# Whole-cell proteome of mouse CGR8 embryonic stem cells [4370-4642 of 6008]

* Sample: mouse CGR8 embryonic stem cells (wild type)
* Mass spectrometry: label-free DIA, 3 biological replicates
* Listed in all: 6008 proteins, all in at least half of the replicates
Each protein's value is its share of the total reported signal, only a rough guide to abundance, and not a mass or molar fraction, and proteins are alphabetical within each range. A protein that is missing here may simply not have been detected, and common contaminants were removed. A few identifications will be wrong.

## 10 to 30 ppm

* Abcb10
* Acap2
* Acbd5
* Acbd6
* Aga
* Ago1
* Agpat2
* Ampd3
* Amph
* Anapc5
* Anks1a
* Apaf1
* Apmap
* Arf6
* Arhgap35
* Arl6ip1
* Atf2
* Atg13
* Atp6ap2
* Atpaf2
* Bnip1
* Brcc3
* Brd1
* Bub1
* Caskin2
* Casp7
* Casz1
* Ccdc190
* Ccdc51
* Ccdc59
* Ccdc61
* Ccm2
* Ccnl1
* Ccp110
* Cdc20
* Cebpzos
* Cecr2
* Cenpq
* Cep135
* Cep192
* Chm
* Churc1
* Clgn
* Clk3
* Cnp
* Coa6
* Col4a1
* Coq5
* Cox11
* Cst3
* D2hgdh
* Dalrd3
* Dcp2
* Dcun1d5
* Dennd2a
* Dhx35
* Dhx40
* Diaph2
* Dnajc24
* Dnd1
* Dpcd
* Dsn1
* Dynlt2b
* Dyrk1a
* E2f4
* Ehhadh
* Elf1
* Ercc6
* Esyt2
* Exoc3
* Ezhip
* Fam32a
* Fam98c
* Fan1
* Fbxl20
* Fbxo7
* Fn3krp
* Foxo1
* Galm
* Gcc1
* Gemin6
* Gid8
* Gosr2
* Gpatch11
* Gtf2h1
* Hacl1
* Hax1
* Hdac3
* Helz
* Herc2
* Hsdl2
* Ice2
* Ifitm2
* Ino80b
* Ino80c
* Irf2bp2
* Jam2
* Katnb1
* Kdm2a
* Knl1
* Kras
* Kyat1
* Lactb
* Leng1
* Limk2
* Lpin1
* Lrrc34
* Mad2l1bp
* Man2c1
* Map6
* Mapk9
* Mapkbp1
* Mccc1
* Mcrip1
* Med22
* Med4
* Men1
* Mff
* Mink1
* Mon2
* Mrm3
* Mrpl32
* Mrpl51
* Mrpl57
* Mtbp
* Mtmr14
* Mtss1
* Muc4
* Mysm1
* Naa20
* Nabp1
* Nat9
* Natd1
* Ncapd3
* Ncapg2
* Nccrp1
* Ndufaf6
* Neil1
* Nek7
* Nemp1
* Nipsnap3b
* Nme4
* Nprl3
* Nr0b1
* Nudt1
* Nudt4
* Nxf7
* Odf2
* Ormdl2
* Padi2
* Pcmtd2
* Pcyox1l
* Pcyt1a
* Pdcd2l
* Pde6d
* Pdp2
* Pelo
* Pfdn1
* Pgghg
* Pgs1
* Phf21a
* Pi4k2a
* Pik3c2a
* Pm20d1
* Pole3
* Polr2i
* Polr2j
* Polrmt
* Ppil3
* Ppp1r11
* Ppp1r18
* Prkab1
* Prkcd
* Prkra
* Ptges2
* Ptk2b
* Pttg1
* Pum2
* Purb
* Q922M7 Ashwin
* R3hdm2
* Rab4a
* Rad17
* Rad54l2
* Ralgps2
* Ramac
* Ranbp17
* Rb1
* Rbis
* Rbp1
* Rest
* Rfx1
* Riok2
* Rlim
* Rmi1
* Rmi2
* Rnf138
* Rnf17
* Rptor
* Rras
* Sap30l
* Scly
* Sco1
* Scrn2
* Sh3bp4
* Shroom3
* Sil1
* Sipa1l2
* Six4
* Ska2
* Slc25a22
* Slc39a7
* Smad1
* Smap1
* Smg9
* Snap29
* Spata31f3
* Spen
* Spin2c
* Spint2
* Spty2d1
* Srxn1
* Stag2
* Stard5
* Stim1
* Stx5
* Stxbp3
* Syne2
* Synj2bp
* Tada3
* Tcaf2
* Tcf3
* Tcirg1
* Tdrd3
* Them6
* Thg1l
* Timm8a1
* Tlk1
* Tm9sf4
* Tmed7
* Tmem201
* Tnip1
* Tnks2
* Top3a
* Trim32
* Ttc13
* Ttc39b
* Tubgcp6
* Txnl4a
* Tyw5
* Ubac2
* Ubap1
* Ube2f
* Ube2h
* Ube2j2
* Ubn2
* Ubqln1
* Ubxn6
* Usp26
* Usp33
* Vps18
* Washc4
* Wdr4
* Wdr41
* Wdr55
* Wdr59
* Yeats4
* Yipf4
* Zbtb21
* Zc3h10
* Zfp280b
* Zic3
* Znhit2